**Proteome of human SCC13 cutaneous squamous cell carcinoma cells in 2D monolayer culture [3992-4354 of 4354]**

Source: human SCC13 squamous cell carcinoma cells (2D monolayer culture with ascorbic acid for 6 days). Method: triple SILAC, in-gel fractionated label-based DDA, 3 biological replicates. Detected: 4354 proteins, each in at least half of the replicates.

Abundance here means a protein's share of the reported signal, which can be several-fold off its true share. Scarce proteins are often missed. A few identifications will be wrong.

gene	accession	amount (ppm)	found in
PPP2R3A	Q06190	2.6	3/3
NHEJ1	Q9H9Q4	2.6	2/3
TAX1BP1	Q86VP1	2.6	3/3
SKA1	Q96BD8	2.6	2/3
PUM2	Q8TB72	2.6	2/3
GYS1	P13807	2.6	3/3
VPS41	P49754	2.6	3/3
NOP53	Q9NZM5	2.6	3/3
NDFIP2	Q9NV92	2.6	2/3
PIP5K1C	O60331	2.6	3/3
WDR7	Q9Y4E6	2.6	3/3
MGRN1/RNF157	O60291	2.6	3/3
EMSY	Q7Z589	2.6	2/3
FLCN	Q8NFG4	2.6	3/3
SHKBP1	Q8TBC3	2.6	3/3
TRAF2	Q12933	2.5	2/3
TUBGCP5	Q96RT8	2.5	3/3
DDX49	Q9Y6V7	2.5	2/3
SCFD2	Q8WU76	2.5	3/3
DHRS4	Q9BTZ2	2.5	3/3
VAMP7	P51809	2.5	2/3
TPBG	Q13641	2.5	3/3
CALCOCO2	Q13137	2.5	2/3
ZCCHC8	Q6NZY4	2.5	3/3
TMEM109	Q9BVC6	2.5	2/3
PITPNM1	O00562	2.5	3/3
COQ3	Q9NZJ6	2.5	2/3
UBXN6	Q9BZV1	2.5	3/3
HSD17B8	Q92506	2.5	3/3
TDP1	Q9NUW8	2.5	2/3
SLC4A7	Q9Y6M7	2.5	3/3
CHUK	O15111	2.5	2/3
SOAT1	P35610	2.5	2/3
RAD54B	Q9Y620	2.5	3/3
FBXO30	Q8TB52	2.5	3/3
TMEM41B	Q5BJD5	2.4	2/3
ANGPTL4	Q9BY76	2.4	2/3
PROCR	Q9UNN8	2.4	2/3
TMEM205	Q6UW68	2.4	2/3
BIN1	O00499	2.4	2/3
AKR1C1/AKR1C2/AKR1C4	Q04828	2.4	3/3
GCFC2	P16383	2.4	3/3
LCLAT1	Q6UWP7	2.4	2/3
SERPINE2	P07093	2.4	2/3
GADD45GIP1	Q8TAE8	2.4	2/3
UBR3	Q6ZT12	2.4	3/3
DEF6	Q9H4E7	2.4	2/3
GAMT	Q14353	2.4	2/3
PGM2L1	Q6PCE3	2.4	3/3
DDX31	Q9H8H2	2.4	2/3
CLPP	Q16740	2.4	2/3
METTL5	Q9NRN9	2.4	2/3
L3MBTL3	Q96JM7	2.4	3/3
NISCH	Q9Y2I1	2.4	3/3
IL6ST	P40189	2.4	3/3
BRD4	O60885	2.4	2/3
DDX28	Q9NUL7	2.3	2/3
WDR37	Q9Y2I8	2.3	3/3
TYMS	P04818	2.3	3/3
RALGAPB	Q86X10	2.3	3/3
NBEAL2	Q6ZNJ1	2.3	3/3
POLR3G	O15318	2.3	2/3
RSBN1	Q5VWQ0	2.3	2/3
RPS20	P60866	2.3	2/3
APRT	P07741	2.3	2/3
MPP1	Q00013	2.3	2/3
BLOC1S3	Q6QNY0	2.3	3/3
KLHL22	Q53GT1	2.3	3/3
AP4M1	O00189	2.3	2/3
PTPN14	Q15678	2.2	2/3
AHDC1	Q5TGY3	2.2	3/3
NUF2	Q9BZD4	2.2	3/3
NFRKB	Q6P4R8	2.2	2/3
SLC12A9	Q9BXP2	2.2	2/3
PODXL	O00592	2.2	2/3
BLTP2	Q14667	2.2	2/3
FASTKD2	Q9NYY8	2.2	2/3
CWF19L1	Q69YN2	2.2	2/3
TNS2	Q63HR2	2.2	3/3
ECSIT	Q9BQ95	2.2	3/3
UBASH3B	Q8TF42	2.2	3/3
ATR	Q13535	2.2	2/3
TRHDE	Q9UKU6	2.2	3/3
WRAP73	Q9P2S5	2.2	2/3
COL14A1	Q05707	2.2	3/3
EXT2	Q93063	2.2	2/3
DSG3	P32926	2.2	3/3
RFT1	Q96AA3	2.2	3/3
GRIPAP1	Q4V328	2.2	2/3
RPS23	P62266	2.1	2/3
EDF1	O60869	2.1	2/3
RND3	P61587	2.1	2/3
CDK12	Q9NYV4	2.1	3/3
PODN	Q7Z5L7	2.1	2/3
STAT5B	P51692	2.1	2/3
LAMA4	Q16363	2.1	3/3
RNASET2	O00584	2.1	2/3
DNAJB2	P25686	2.1	2/3
ZFC3H1	O60293	2.1	3/3
CEBPB	P17676	2.1	2/3
NSRP1	Q9H0G5	2.1	2/3
SIPA1	Q96FS4	2.1	3/3
CYP20A1	Q6UW02	2	2/3
GEMIN2	O14893	2	2/3
ENPP1	P22413	2	3/3
FNTB	P49356	2	2/3
SP110	Q9HB58	2	3/3
NRDE2	Q9H7Z3	2	3/3
RUFY3	Q7L099	2	2/3
SCAF8	Q9UPN6	2	2/3
LIMCH1	Q9UPQ0	2	3/3
CRYZL1	O95825	2	2/3
HSPA13	P48723	2	3/3
INTS9	Q9NV88	2	2/3
NAGLU	P54802	2	3/3
CTSL	P07711	2	2/3
CEP85	Q6P2H3	2	2/3
TUFT1	Q9NNX1	2	2/3
LUC7L	Q9NQ29	2	3/3
GULP1	Q9UBP9	2	3/3
FAM98C	Q17RN3	2	2/3
TMEM106B	Q9NUM4	2	3/3
CASP14	P31944	1.9	2/3
CDAN1	Q8IWY9	1.9	3/3
ZWILCH	Q9H900	1.9	3/3
PALS2	Q9NZW5	1.9	3/3
CPNE8/CPNE9/CPNE5	Q86YQ8	1.9	2/3
ABCB11	O95342	1.9	2/3
LSR	Q86X29	1.9	3/3
CNPY4	Q8N129	1.9	2/3
EXOG	Q9Y2C4	1.9	2/3
LMAN2L	Q9H0V9	1.9	2/3
USP25	Q9UHP3	1.9	3/3
ADA	P00813	1.9	2/3
COPZ1	P61923	1.9	2/3
DOCK6	Q96HP0	1.9	3/3
PIP4P1	Q86T03	1.8	2/3
RNF220	Q5VTB9	1.8	2/3
DPY19L1	Q2PZI1	1.8	3/3
FRAS1	Q86XX4	1.8	3/3
SOS1	Q07889	1.8	2/3
NUMBL	Q9Y6R0	1.8	2/3
PEX5	P50542	1.8	2/3
SASH1	O94885	1.8	3/3
DNTTIP1	Q9H147	1.8	3/3
SDC2	P34741	1.8	2/3
MTHFS	P49914	1.8	2/3
YEATS2	Q9ULM3	1.8	2/3
FLYWCH2	Q96CP2	1.8	2/3
MFSD10	Q14728	1.8	3/3
CEP192	Q8TEP8	1.7	3/3
ELP5	Q8TE02	1.7	2/3
TBC1D17	Q9HA65	1.7	3/3
NPTN	Q9Y639	1.7	3/3
PKP4	Q99569	1.7	2/3
SDE2	Q6IQ49	1.7	2/3
PTPRG	P23470	1.7	2/3
JMY	Q8N9B5	1.7	2/3
ACP2	P11117	1.7	3/3
ZNF618	Q5T7W0	1.7	2/3
HUS1	O60921	1.7	2/3
PPP2R5A	Q15172	1.7	2/3
ZBTB7A	O95365	1.7	2/3
SIRT2	Q8IXJ6	1.7	2/3
GPX8	Q8TED1	1.7	2/3
EPM2AIP1	Q7L775	1.7	2/3
ARHGAP23	Q9P227	1.7	2/3
TTC38	Q5R3I4	1.7	2/3
PTPRA	P18433	1.7	3/3
CYLD	Q9NQC7	1.7	2/3
AFF4	Q9UHB7	1.7	2/3
SLC25A40	Q8TBP6	1.6	2/3
DOCK11	Q5JSL3	1.6	2/3
STAMBPL1	Q96FJ0	1.6	2/3
TAF2	Q6P1X5	1.6	2/3
FGF2	P09038	1.6	2/3
PPM1B	O75688	1.6	2/3
FAM76A	Q8TAV0	1.6	2/3
GRK6/GRK5	P43250	1.6	2/3
DDX60L	Q5H9U9	1.6	3/3
VAV2	P52735	1.6	3/3
LYSMD2	Q8IV50	1.6	2/3
ATM	Q13315	1.6	3/3
DMXL1	Q9Y485	1.5	3/3
MAPRE3	Q9UPY8	1.5	3/3
PRPF40A	O75400	1.5	3/3
KRIT1	O00522	1.5	2/3
ARID4B	Q4LE39	1.5	2/3
GOLGB1	Q14789	1.5	2/3
TECPR2	O15040	1.5	2/3
ATP13A3	Q9H7F0	1.5	2/3
COG8	Q96MW5	1.5	2/3
BRD7	Q9NPI1	1.5	2/3
HAUS4	Q9H6D7	1.5	2/3
FAM8A1	Q9UBU6	1.5	2/3
ZNHIT6	Q9NWK9	1.5	2/3
POLR3E	Q9NVU0	1.5	2/3
VPS28	Q9UK41	1.5	2/3
ANAPC4	Q9UJX5	1.5	2/3
ARPC4	P59998	1.5	2/3
MUL1	Q969V5	1.5	2/3
RABGAP1L	Q5R372	1.4	2/3
FADS1	O60427	1.4	2/3
DLGAP4	Q9Y2H0	1.4	2/3
APAF1	O14727	1.4	3/3
F13A1	P00488	1.4	2/3
KAT6A	Q92794	1.4	2/3
INTS12	Q96CB8	1.4	2/3
ICMT	O60725	1.4	3/3
EPN2	O95208	1.4	3/3
NOM1	Q5C9Z4	1.4	2/3
MED13	Q9UHV7	1.4	2/3
ZNF106	Q9H2Y7	1.4	2/3
SESTD1	Q86VW0	1.4	2/3
ZNF800	Q2TB10	1.4	2/3
MRM1	Q6IN84	1.4	2/3
HMGN1	P05114	1.4	2/3
CHID1	Q9BWS9	1.4	2/3
AMBRA1	Q9C0C7	1.4	2/3
ARF1/ARF3	P84077	1.3	2/3
CD99L2	Q8TCZ2	1.3	2/3
HEG1	Q9ULI3	1.3	2/3
CEBPD	P49716	1.3	2/3
RALB	P11234	1.3	2/3
RASA2	Q15283	1.3	2/3
MT2A/MT1X/MT1G	P02795	1.3	2/3
FAM83G	A6ND36	1.3	3/3
PLAT	P00750	1.3	2/3
RANBP10	Q6VN20	1.3	2/3
LPCAT3	Q6P1A2	1.3	2/3
MTSS2	Q765P7	1.3	3/3
ABHD12	Q8N2K0	1.3	2/3
MMAA	Q8IVH4	1.3	2/3
ATPAF2	Q8N5M1	1.3	2/3
CLCC1	Q96S66	1.3	3/3
WNT5A	P41221	1.3	2/3
WDR41	Q9HAD4	1.2	2/3
GREM1	O60565	1.2	2/3
DNM1	Q05193	1.2	3/3
KMT2C	Q8NEZ4	1.2	3/3
MTMR3	Q13615	1.2	2/3
ACOX3	O15254	1.2	2/3
TBC1D2B	Q9UPU7	1.2	3/3
MICU2	Q8IYU8	1.2	2/3
FAS	P25445	1.2	2/3
ERCC4	Q92889	1.2	2/3
NT5C3B	Q969T7	1.2	2/3
ZMYND8	Q9ULU4	1.2	3/3
ABCC4	O15439	1.2	2/3
ATP9A	O75110	1.2	2/3
CEP350	Q5VT06	1.2	2/3
TMEM120A	Q9BXJ8	1.2	2/3
ACSF3	Q4G176	1.2	2/3
SMYD5	Q6GMV2	1.2	2/3
DNAJC17	Q9NVM6	1.2	2/3
MRPL11	Q9Y3B7	1.2	2/3
LUC7L3	O95232	1.1	2/3
ATF6B	Q99941	1.1	2/3
PIK3CA	P42336	1.1	3/3
COPRS	Q9NQ92	1.1	2/3
PCBP4	P57723	1.1	2/3
MAD2L1BP	Q15013	1.1	2/3
GLA	P06280	1.1	2/3
EMC7	Q9NPA0	1.1	2/3
CASP1	P29466	1.1	3/3
PPP3CC	P48454	1.1	3/3
RLF	Q13129	1.1	3/3
LRP10	Q7Z4F1	1.1	2/3
GLI3	P10071	1.1	3/3
IGFBP5	P24593	1.1	2/3
CMPK1	P30085	1.1	2/3
NMNAT1	Q9HAN9	1	2/3
SCUBE3	Q8IX30	1	3/3
COTL1	Q14019	1	2/3
ERAP2	Q6P179	1	3/3
SORL1	Q92673	1	2/3
SAMD4B	Q5PRF9	1	2/3
LRCH1	Q9Y2L9	1	2/3
TENM3	Q9P273	0.99	2/3
HAUS1	Q96CS2	0.99	2/3
PLEKHM2	Q8IWE5	0.98	2/3
MTMR9	Q96QG7	0.97	2/3
ZNF451	Q9Y4E5	0.95	2/3
PDCL	Q13371	0.93	2/3
SHFL	Q9NUL5	0.92	2/3
MTMR14	Q8NCE2	0.92	2/3
CWF19L2	Q2TBE0	0.9	3/3
TRIM4	Q9C037	0.9	2/3
NCAPG2	Q86XI2	0.9	2/3
TIMELESS	Q9UNS1	0.9	2/3
AASS	Q9UDR5	0.89	2/3
TBCK	Q8TEA7	0.89	2/3
ARID5B	Q14865	0.89	3/3
INPP1	P49441	0.88	2/3
RAB3B	P20337	0.88	2/3
ELP4	Q96EB1	0.88	2/3
TBC1D8B	Q0IIM8	0.88	3/3
LRRC57	Q8N9N7	0.87	2/3
GINS3	Q9BRX5	0.86	2/3
TDRD7	Q8NHU6	0.85	2/3
SNUPN	O95149	0.84	2/3
LIMS2	Q7Z4I7	0.84	3/3
MRS2	Q9HD23	0.84	2/3
PCDHGB5/PCDHGB1/PCDHGB2	Q9Y5G0	0.84	2/3
AMD1	P17707	0.82	2/3
LXN	Q9BS40	0.82	2/3
HCFC2	Q9Y5Z7	0.81	3/3
NCOA3	Q9Y6Q9	0.8	2/3
ARHGAP32	A7KAX9	0.8	2/3
R3HDM4	Q96D70	0.77	2/3
STING1	Q86WV6	0.74	2/3
PLPP3	O14495	0.74	3/3
SBF2	Q86WG5	0.74	2/3
CYB5R2	Q6BCY4	0.73	2/3
TTC28	Q96AY4	0.73	2/3
NOTCH3	Q9UM47	0.73	2/3
ADGRA2	Q96PE1	0.73	2/3
TRPS1	Q9UHF7	0.71	2/3
LAMA2	P24043	0.7	2/3
GHITM	Q9H3K2	0.7	2/3
ZFP36L1	Q07352	0.69	2/3
FADS2	O95864	0.68	3/3
ITPR2	Q14571	0.68	2/3
GPSM1	Q86YR5	0.68	2/3
PIGO	Q8TEQ8	0.68	2/3
NF2	P35240	0.67	3/3
NAA50	Q9GZZ1	0.67	2/3
DDX19B	Q9UMR2	0.64	3/3
TRPV2	Q9Y5S1	0.64	3/3
TENT2	Q6PIY7	0.64	3/3
LRRC8A	Q8IWT6	0.64	2/3
PHF14	O94880	0.63	2/3
POSTN	Q15063	0.62	3/3
PGM5	Q15124	0.59	2/3
HDAC4	P56524	0.57	3/3
GPAT4	Q86UL3	0.57	2/3
TOR1B	O14657	0.56	2/3
KIF3A	Q9Y496	0.54	2/3
ABCD1	P33897	0.54	3/3
IRS2	Q9Y4H2	0.53	2/3
SLC16A7	O60669	0.53	2/3
GOLGA4	Q13439	0.53	2/3
SLIT3	O75094	0.52	3/3
TMEM33	P57088	0.46	2/3
WWP2	O00308	0.45	2/3
ZFYVE26	Q68DK2	0.44	2/3
GPR107	Q5VW38	0.43	3/3
FMNL1	O95466	0.43	2/3
EXPH5	Q8NEV8	0.43	2/3
RP2	O75695	0.42	2/3
PRKAR2B	P31323	0.42	3/3
MAGED1	Q9Y5V3	0.41	2/3
RBPMS	Q93062	0.41	2/3
CAND2	O75155	0.4	2/3
BCLAF1	Q9NYF8	0.39	2/3
URGCP	Q8TCY9	0.36	2/3
PCOLCE	Q15113	0.34	2/3
TSPYL5	Q86VY4	0.29	2/3
FLT1	P17948	0.28	2/3
LPAR1	Q92633	0.27	2/3
DDX46	Q7L014	0.23	2/3
CPQ	Q9Y646	0.13	2/3
TNFRSF11B	O00300	0.042	2/3